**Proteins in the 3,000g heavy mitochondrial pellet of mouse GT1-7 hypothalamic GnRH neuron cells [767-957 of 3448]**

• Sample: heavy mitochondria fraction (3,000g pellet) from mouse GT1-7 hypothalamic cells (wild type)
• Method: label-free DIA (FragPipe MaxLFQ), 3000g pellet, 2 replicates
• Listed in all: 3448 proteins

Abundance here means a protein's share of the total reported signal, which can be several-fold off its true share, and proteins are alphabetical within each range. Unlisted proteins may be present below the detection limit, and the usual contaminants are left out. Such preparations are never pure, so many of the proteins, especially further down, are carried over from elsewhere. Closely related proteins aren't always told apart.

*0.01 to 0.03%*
Abcc1 (Multidrug resistance-associated protein 1) [O35379]: usual location: cell membrane and basolateral cell membrane; Abcd3 (ATP-binding cassette sub-family D member 3) [P55096]: usual location: peroxisome; Acadl (Long-chain specific acyl-CoA dehydrogenase, mitochondrial) [P51174]: usual location: mitochondrion; Acat1 (Acetyl-CoA acetyltransferase, mitochondrial) [Q8QZT1]: usual location: mitochondrion; Actr1a (Alpha-centractin) [P61164]: usual location: cytoplasm and cytoskeleton; Adam10 (Disintegrin and metalloproteinase domain-containing protein 10) [O35598]: usual location: cell membrane and Golgi; Adam9 (Disintegrin and metalloproteinase domain-containing protein 9) [Q61072]: usual location: cell membrane; Ahcyl2 (Putative adenosylhomocysteinase 3) [Q68FL4]: usual location: cytoplasm and microsome; Ano10 (Anoctamin-10) [Q8BH79]: usual location: cell membrane; Ap1b1 (AP-1 complex subunit beta-1) [O35643]: usual location: cytoplasmic vesicle and clathrin-coated vesicle membrane; Arcn1 (Coatomer subunit delta) [Q5XJY5]: usual location: cytoplasm and Golgi; Arpc4 (Actin-related protein 2/3 complex subunit 4) [P59999]: usual location: cytoplasm and cytoskeleton; Asph (Aspartyl/asparaginyl beta-hydroxylase) [Q8BSY0]: usual location: endoplasmic reticulum and sarcoplasmic reticulum membrane; Atl3 (Atlastin-3) [Q91YH5]: usual location: endoplasmic reticulum; Bag6 (Large proline-rich protein BAG6) [Q9Z1R2]: usual location: cytoplasm and cytosol; Bcl2l13 (Bcl-2-like protein 13) [P59017]: usual location: mitochondrion; Bmp2k (BMP-2-inducible protein kinase) [Q91Z96]: usual location: nucleus; Ca14 (Carbonic anhydrase 14) [Q9WVT6]: usual location: membrane; Camk2d (Calcium/calmodulin-dependent protein kinase type II subunit delta) [Q6PHZ2]: usual location: cell membrane and sarcolemma; Cbx5 (Chromobox protein homolog 5) [Q61686]: usual location: nucleus and chromosome; Cdk4 (Cyclin-dependent kinase 4) [P30285]: usual location: cytoplasm and nucleus; Celf1 (CUGBP Elav-like family member 1) [P28659]: usual location: nucleus and cytoplasm; Clic1 (Chloride intracellular channel protein 1) [Q9Z1Q5]: usual location: nucleus and cytoplasm; Cmc1 (COX assembly mitochondrial protein homolog) [Q9CPZ8]: usual location: mitochondrion; Cnpy3 (Protein canopy homolog 3) [Q9DAU1]: usual location: endoplasmic reticulum; Cox7a2 (Cytochrome c oxidase subunit 7A2, mitochondrial) [P48771]: usual location: mitochondrion; Creld1 (Protein disulfide isomerase Creld1) [Q91XD7]: usual location: membrane.
Csrp2 (Cysteine and glycine-rich protein 2) [P97314]: usual location: nucleus; Ctbp1 (C-terminal-binding protein 1) [O88712]: usual location: cytoplasm and nucleus; Cx3cl1 (Fractalkine) [O35188]: usual location: cell membrane and secreted; Cyb5r1 (NADH-cytochrome b5 reductase 1) [Q9DB73]: usual location: membrane; Cyfip1 (Cytoplasmic FMR1-interacting protein 1) [Q7TMB8]: usual location: cytoplasm and perinuclear region; Ddx17 (Probable ATP-dependent RNA helicase DDX17) [Q501J6]: usual location: nucleus and nucleolus; Dhrs7 (Dehydrogenase/reductase SDR family member 7) [Q9CXR1]: usual location: endoplasmic reticulum; Dlst (Dihydrolipoyllysine-residue succinyltransferase component of 2-oxoglutarate dehydrogenase complex, mitochondrial) [Q9D2G2]: usual location: mitochondrion and nucleus; Dmd (Dystrophin) [P11531]: usual location: cell membrane and sarcolemma; Dnaja1 (DnaJ homolog subfamily A member 1) [P63037]: usual location: membrane and cytoplasm; Dpysl2 (Dihydropyrimidinase-related protein 2) [O08553]: usual location: cytoplasm and cytosol; Dstn (Destrin) [Q9R0P5]; Ece1 (Endothelin-converting enzyme 1) [Q4PZA2]: usual location: cell membrane; Eea1 (Early endosome antigen 1) [Q8BL66]: usual location: cytoplasm and early endosome membrane; Eif3i (Eukaryotic translation initiation factor 3 subunit I) [Q9QZD9]: usual location: cytoplasm; Eif3l (Eukaryotic translation initiation factor 3 subunit L) [Q8QZY1]: usual location: cytoplasm; Eif4e (Eukaryotic translation initiation factor 4E) [P63073]: usual location: cytoplasm and p-body; Elavl1 (ELAV-like protein 1) [P70372]: usual location: cytoplasm and nucleus; Emc1 (ER membrane protein complex subunit 1) [Q8C7X2]: usual location: endoplasmic reticulum; Emc2 (ER membrane protein complex subunit 2) [Q9CRD2]: usual location: endoplasmic reticulum; Emc3 (ER membrane protein complex subunit 3) [Q99KI3]: usual location: endoplasmic reticulum; Ergic1 (Endoplasmic reticulum-Golgi intermediate compartment protein 1) [Q9DC16]: usual location: endoplasmic reticulum and Golgi; Esyt2 (Extended synaptotagmin-2) [Q3TZZ7]: usual location: cell membrane and endoplasmic reticulum; Ethe1 (Persulfide dioxygenase ETHE1, mitochondrial) [Q9DCM0]: usual location: cytoplasm and nucleus; Fads2 (Acyl-CoA 6-desaturase) [Q9Z0R9]: usual location: endoplasmic reticulum; Flot2 (Flotillin-2) [Q60634]: usual location: cell membrane and membrane; Fmr1 (Fragile X messenger ribonucleoprotein 1) [P35922]: usual location: cytoplasm and cytoplasmic ribonucleoprotein granule.
Fus (RNA-binding protein FUS) [P56959]: usual location: nucleus; Fxr2 (RNA-binding protein FXR2) [Q9WVR4]: usual location: cytoplasm and cytoplasmic ribonucleoprotein granule; Gadd45gip1 (Large ribosomal subunit protein mL64) [Q9CR59]: usual location: mitochondrion and nucleus; Gnas (Guanine nucleotide-binding protein G(s) subunit alpha isoforms short) [P63094]: usual location: cell membrane; Golga2 (Golgin subfamily A member 2) [Q921M4]: usual location: Golgi and endoplasmic reticulum; Gosr1 (Golgi SNAP receptor complex member 1) [O88630]: usual location: Golgi; Grsf1 (G-rich sequence factor 1) [Q8C5Q4]: usual location: mitochondrion; Gspt1 (Eukaryotic peptide chain release factor GTP-binding subunit ERF3A) [Q8R050]; Hdac1 (Histone deacetylase 1) [O09106]: usual location: nucleus; Hint2 (Adenosine 5'-monophosphoramidase HINT2) [Q9D0S9]: usual location: mitochondrion; Hist1h2bp (Histone H2B type 1-P) [Q8CGP2]: usual location: nucleus and chromosome; Hmgn1 (Non-histone chromosomal protein HMG-14) [P18608]: usual location: nucleus and cytoplasm; Hsph1 (Heat shock protein 105 kDa) [Q61699]: usual location: cytoplasm and nucleus; Iars2 (Isoleucine--tRNA ligase, mitochondrial) [Q8BIJ6]: usual location: mitochondrion; Ilf2 (Interleukin enhancer-binding factor 2) [Q9CXY6]: usual location: nucleus and nucleolus; Ipo5 (Importin-5) [Q8BKC5]: usual location: cytoplasm and nucleus; Itsn1 (Intersectin-1) [Q9Z0R4]: usual location: endomembrane system and synapse; Kdsr (3-ketodihydrosphingosine reductase) [Q6GV12]: usual location: endoplasmic reticulum; Kgd4 (Alpha-ketoglutarate dehydrogenase component 4) [Q9CQX8]: usual location: mitochondrion; Kirrel1 (Kin of IRRE-like protein 1) [Q80W68]: usual location: cell membrane; Kras (GTPase KRas) [P32883]: usual location: cell membrane and endomembrane system; Lamb2 (Laminin subunit beta-2) [Q61292]: usual location: secreted and extracellular space; Larp4 (La-related protein 4) [Q8BWW4]: usual location: cytoplasm and stress granule; Letm1 (Mitochondrial proton/calcium exchanger protein) [Q9Z2I0]: usual location: mitochondrion; Lpp (Lipoma-preferred partner homolog) [Q8BFW7]: usual location: nucleus and cytoplasm; Lrrc8c (Volume-regulated anion channel subunit LRRC8C) [Q8R502]: usual location: cell membrane and endoplasmic reticulum; Magt1 (Dolichyl-diphosphooligosaccharide--protein glycosyltransferase subunit MAGT1) [Q9CQY5]: usual location: cell membrane and endoplasmic reticulum.
Mapk1 (Mitogen-activated protein kinase 1) [P63085]: usual location: cytoplasm and cytoskeleton; Mccc1 (Methylcrotonoyl-CoA carboxylase subunit alpha, mitochondrial) [Q99MR8]: usual location: mitochondrion; Micu1 (Calcium uptake protein 1, mitochondrial) [Q8VCX5]: usual location: mitochondrion; Mpp1 (55 kDa erythrocyte membrane protein) [P70290]: usual location: cell membrane and cell projection; Mrpl24 (Large ribosomal subunit protein uL24m) [Q9CQ06]: usual location: mitochondrion; Mrpl28 (Large ribosomal subunit protein bL28m) [Q9D1B9]: usual location: mitochondrion; Mrpl33 (Large ribosomal subunit protein bL33m) [Q9CQP0]: usual location: mitochondrion; Mrps22 (Small ribosomal subunit protein mS22) [Q9CXW2]: usual location: mitochondrion; Mtx2 (Metaxin-2) [O88441]: usual location: mitochondrion; Mvb12b (Multivesicular body subunit 12B) [Q6KAU4]: usual location: endosome and late endosome membrane; Ncapd2 (Condensin complex subunit 1) [Q8K2Z4]: usual location: nucleus and cytoplasm; Ndufa12 (NADH dehydrogenase [ubiquinone] 1 alpha subcomplex subunit 12) [Q7TMF3]: usual location: mitochondrion; Ndufa6 (NADH dehydrogenase [ubiquinone] 1 alpha subcomplex subunit 6) [Q9CQZ5]: usual location: mitochondrion; Ndufa7 (NADH dehydrogenase [ubiquinone] 1 alpha subcomplex subunit 7) [Q9Z1P6]: usual location: mitochondrion; Ndufb2 (NADH dehydrogenase [ubiquinone] 1 beta subcomplex subunit 2, mitochondrial) [Q9CPU2]: usual location: mitochondrion; Ndufb7 (NADH dehydrogenase [ubiquinone] 1 beta subcomplex subunit 7) [Q9CR61]: usual location: mitochondrion; Ndufb8 (NADH dehydrogenase [ubiquinone] 1 beta subcomplex subunit 8, mitochondrial) [Q9D6J5]: usual location: mitochondrion; Ndufs7 (NADH dehydrogenase [ubiquinone] iron-sulfur protein 7, mitochondrial) [Q9DC70]: usual location: mitochondrion; Nfu1 (NFU1 iron-sulfur cluster scaffold homolog, mitochondrial) [Q9QZ23]: usual location: mitochondrion and cytoplasm; Nipsnap1 (Protein NipSnap homolog 1) [O55125]: usual location: mitochondrion; Npc1 (NPC intracellular cholesterol transporter 1) [O35604]: usual location: late endosome membrane and lysosome; P3h1 (Prolyl 3-hydroxylase 1) [Q3V1T4]: usual location: endoplasmic reticulum and secreted; Pafah1b1 (Platelet-activating factor acetylhydrolase IB subunit beta) [P63005]: usual location: cytoplasm and cytoskeleton; Pak2 (Serine/threonine-protein kinase PAK 2) [Q8CIN4]: usual location: cytoplasm and nucleus; Pam16 (Mitochondrial import inner membrane translocase subunit TIM16) [Q9CQV1]: usual location: mitochondrion; Pawr (PRKC apoptosis WT1 regulator protein) [Q925B0]: usual location: cytoplasm and nucleus; Pcna (Proliferating cell nuclear antigen) [P17918]: usual location: nucleus.
Pdia4 (Protein disulfide-isomerase A4) [P08003]: usual location: endoplasmic reticulum and melanosome; Pdlim5 (PDZ and LIM domain protein 5) [Q8CI51]: usual location: postsynaptic density and presynapse; Pdxdc1 (Pyridoxal-dependent decarboxylase domain-containing protein 1) [Q99K01]; Pfn1 (Profilin-1) [P62962]: usual location: cytoplasm and cytoskeleton; Pin4 (Peptidyl-prolyl cis-trans isomerase NIMA-interacting 4) [Q9CWW6]: usual location: nucleus and nucleolus; Plaur (Urokinase plasminogen activator surface receptor) [P35456]: usual location: cell membrane and secreted; Plin3 (Perilipin-3) [Q9DBG5]: usual location: lipid droplet and endosome membrane; Plscr3 (Phospholipid scramblase 3) [Q9JIZ9]: usual location: mitochondrion and nucleus; Poglut1 (Protein O-glucosyltransferase 1) [Q8BYB9]: usual location: endoplasmic reticulum; Ppid (Peptidyl-prolyl cis-trans isomerase D) [Q9CR16]: usual location: cytoplasm and nucleus; Ppp1r12a (Protein phosphatase 1 regulatory subunit 12A) [Q9DBR7]: usual location: cytoplasm and cytoskeleton; Praf2 (PRA1 family protein 2) [Q9JIG8]: usual location: endosome membrane; Prdx5 (Peroxiredoxin-5, mitochondrial) [P99029]: usual location: mitochondrion and cytoplasm; Prkacb (cAMP-dependent protein kinase catalytic subunit beta) [P68181]: usual location: cytoplasm and cell membrane; Prps1 (Ribose-phosphate pyrophosphokinase 1) [Q9D7G0]; Prrc2c (Protein PRRC2C) [Q3TLH4]: usual location: cytoplasm and stress granule; Psip1 (PC4 and SFRS1-interacting protein) [Q99JF8]: usual location: nucleus; Psma2 (Proteasome subunit alpha type-2) [P49722]: usual location: cytoplasm and nucleus; Psma7 (Proteasome subunit alpha type-7) [Q9Z2U0]: usual location: cytoplasm and nucleus; Psmb6 (Proteasome subunit beta type-6) [Q60692]: usual location: cytoplasm and nucleus; Psmc1 (26S proteasome regulatory subunit 4) [P62192]: usual location: cytoplasm and nucleus; Psmc4 (26S proteasome regulatory subunit 6B) [P54775]: usual location: cytoplasm and nucleus; Psmd14 (26S proteasome non-ATPase regulatory subunit 14) [O35593]; Ptges3 (Prostaglandin E synthase 3) [Q9R0Q7]: usual location: cytoplasm; Ptpn2 (Tyrosine-protein phosphatase non-receptor type 2) [Q06180]: usual location: endoplasmic reticulum and nucleus; Pttg1ip (Pituitary tumor-transforming gene 1 protein-interacting protein) [Q8R143]: usual location: cell membrane and cytoplasm; Pura (Transcriptional activator protein Pur-alpha) [P42669]: usual location: nucleus.
Purb (Transcriptional regulator protein Pur-beta) [O35295]: usual location: nucleus; Rab1b (Ras-related protein Rab-1B) [Q9D1G1]: usual location: cytoplasm and membrane; Rab2a (Ras-related protein Rab-2A) [P53994]: usual location: endoplasmic reticulum and melanosome; Rab8a (Ras-related protein Rab-8A) [P55258]: usual location: cell membrane and Golgi; Rab9a (Ras-related protein Rab-9A) [Q9R0M6]: usual location: cell membrane and endoplasmic reticulum; Ralb (Ras-related protein Ral-B) [Q9JIW9]: usual location: cell membrane and midbody; Ranbp1 (Ran-specific GTPase-activating protein) [P34022]; Rbm39 (RNA-binding protein 39) [Q8VH51]: usual location: nucleus; Rbm8a (RNA-binding protein 8A) [Q9CWZ3]: usual location: nucleus and cytoplasm; Rfc4 (Replication factor C subunit 4) [Q99J62]: usual location: nucleus; Rhot1 (Mitochondrial Rho GTPase 1) [Q8BG51]: usual location: mitochondrion; Rock2 (Rho-associated protein kinase 2) [P70336]: usual location: cytoplasm and cell membrane; Ruvbl1 (RuvB-like 1) [P60122]: usual location: nucleus and nucleoplasm; Scamp1 (Secretory carrier-associated membrane protein 1) [Q8K021]: usual location: Golgi and recycling endosome membrane; Scrib (Protein scribble homolog) [Q80U72]: usual location: cell membrane and cell junction; Sec31a (Protein transport protein Sec31A) [Q3UPL0]: usual location: cytoplasm and cytoplasmic vesicle; Serbp1 (SERPINE1 mRNA-binding protein 1) [Q9CY58]: usual location: cytoplasm and nucleus; Sirpa (Tyrosine-protein phosphatase non-receptor type substrate 1) [P97797]: usual location: membrane; Slc12a7 (Solute carrier family 12 member 7) [Q9WVL3]: usual location: cell membrane; Slc25a10 (Mitochondrial dicarboxylate carrier) [Q9QZD8]: usual location: mitochondrion; Snrpb (Small nuclear ribonucleoprotein-associated protein B) [P27048]: usual location: cytoplasm and cytosol; Snrpc (U1 small nuclear ribonucleoprotein C) [Q62241]: usual location: nucleus; Snrpd2 (Small nuclear ribonucleoprotein Sm D2) [P62317]: usual location: cytoplasm and cytosol; Snx27 (Sorting nexin-27) [Q3UHD6]: usual location: early endosome membrane and cytoplasm; Sorbs3 (Vinexin) [Q9R1Z8]: usual location: cell junction and focal adhesion; Spcs2 (Signal peptidase complex subunit 2) [Q9CYN2]: usual location: endoplasmic reticulum; Srsf2 (Serine/arginine-rich splicing factor 2) [Q62093]: usual location: nucleus and nucleoplasm.
Stim1 (Stromal interaction molecule 1) [P70302]: usual location: cell membrane and endoplasmic reticulum; Stk36 (Serine/threonine-protein kinase 36) [Q69ZM6]: usual location: cytoplasm and nucleus; Sts (Steryl-sulfatase) [P50427]: usual location: microsome membrane and endoplasmic reticulum; Stt3b (Dolichyl-diphosphooligosaccharide--protein glycosyltransferase subunit STT3B) [Q3TDQ1]: usual location: endoplasmic reticulum; Stxbp1 (Syntaxin-binding protein 1) [O08599]: usual location: cytoplasm and cytosol; Surf1 (Surfeit locus protein 1) [P09925]: usual location: mitochondrion; Taldo1 (Transaldolase) [Q93092]: usual location: nucleus and cytoplasm; Tbl2 (Transducin beta-like protein 2) [Q9R099]; Tcp1 (T-complex protein 1 subunit alpha) [P11983]: usual location: cytoplasm and cytosol; Tenm3 (Teneurin-3) [Q9WTS6]: usual location: cell membrane and cell projection; Timm17b (Mitochondrial import inner membrane translocase subunit Tim17-B) [Q9Z0V7]: usual location: mitochondrion; Timm23 (Mitochondrial import inner membrane translocase subunit Tim23) [Q9WTQ8]: usual location: mitochondrion; Timm8b (Mitochondrial import inner membrane translocase subunit Tim8 B) [P62077]: usual location: mitochondrion; Tmem230 (Transmembrane protein 230) [Q8CIB6]: usual location: membrane and cytoplasmic vesicle; Tmem30a (Cell cycle control protein 50A) [Q8VEK0]: usual location: membrane and cell membrane; Tmtc3 (Protein O-mannosyl-transferase TMTC3) [Q8BRH0]: usual location: membrane and endoplasmic reticulum; Tsfm (Elongation factor Ts, mitochondrial) [Q9CZR8]: usual location: mitochondrion; Twf1 (Twinfilin-1) [Q91YR1]: usual location: cytoplasm and cytoskeleton; Txn (Thioredoxin) [P10639]: usual location: nucleus and cytoplasm; Txndc12 (Thioredoxin domain-containing protein 12) [Q9CQU0]: usual location: endoplasmic reticulum; U2af1 (Splicing factor U2AF 35 kDa subunit) [Q9D883]: usual location: nucleus; Ube2n (Ubiquitin-conjugating enzyme E2 N) [P61089]: usual location: nucleus and cytoplasm; Ube2v2 (Ubiquitin-conjugating enzyme E2 variant 2) [Q9D2M8]; Ubxn4 (UBX domain-containing protein 4) [Q8VCH8]: usual location: endoplasmic reticulum and nucleus; Upf1 (Regulator of nonsense transcripts 1) [Q9EPU0]: usual location: cytoplasm and p-body; Uso1 (General vesicular transport factor p115) [Q9Z1Z0]: usual location: cytoplasm and cytosol; Zfpl1 (Zinc finger protein-like 1) [Q9DB43]: usual location: Golgi.
Zmpste24 (CAAX prenyl protease 1 homolog) [Q80W54]: usual location: endoplasmic reticulum and nucleus; Zw10 (Centromere/kinetochore protein zw10 homolog) [O54692]: usual location: cytoplasm and endoplasmic reticulum.